# Gallus gallus KTN1 (Kinectin)

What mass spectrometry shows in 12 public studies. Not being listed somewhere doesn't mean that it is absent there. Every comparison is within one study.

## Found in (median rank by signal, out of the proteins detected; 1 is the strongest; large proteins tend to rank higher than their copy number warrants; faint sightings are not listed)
- bursa of Fabricius (Gallus gallus with Reticuloendotheliosis virus)	rank 20 of 5600 (1 study)
- embryonic fibroblasts	rank 42 of 2300 (1 study)
- DT40 cells	rank 240 of 5100 (2 studies, 120 to 360)
- DF-1 cells	rank 520 of 2800 (1 study)
- chondrogenic micromass culture	rank 770 of 5900 (1 study)
- brain	rank 1000 of 6300 (1 study)
- midbrain	rank 1000 of 5800 (1 study)
- skeletal muscle	rank 500 of 1000 (1 study)
- breast muscle	rank 760 of 1300 (1 study)
- liver	rank 1300 of 3300 (2 studies, 660 to 2000)

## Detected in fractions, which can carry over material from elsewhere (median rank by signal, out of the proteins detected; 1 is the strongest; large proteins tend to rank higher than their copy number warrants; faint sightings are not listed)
- DT40 cells, chromatin	rank 420 of 4200 (1 study)

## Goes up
- chondrogenic micromass cultures from chicken embryonic limb bud chondroprogenitor cells | day 15 vs day 1 of chondrogenic culture | 1.8× (n=3)

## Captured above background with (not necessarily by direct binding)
- pull-downs of centriolar satellites from sucrose gradient fractions of chicken DT40 cells expressing PCM1-GFP | anti-GFP pull-down of PCM1-GFP vs IgG control pull-down | 62× (n=5)
- pull-downs of centriolar satellites from sucrose gradient fractions of chicken STIL knockout DT40 cells expressing PCM1-GFP | anti-GFP pull-down of PCM1-GFP vs IgG control pull-down, in STIL knockout cells | 100× (n=4)

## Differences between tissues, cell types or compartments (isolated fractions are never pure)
- Gallus gallus embryo cells | migrasomes (collagen) vs cell body | 1.8× lower (n=3)
- Gallus gallus embryo cells | migrasomes (trypsin) vs cell body | 2× lower (n=2)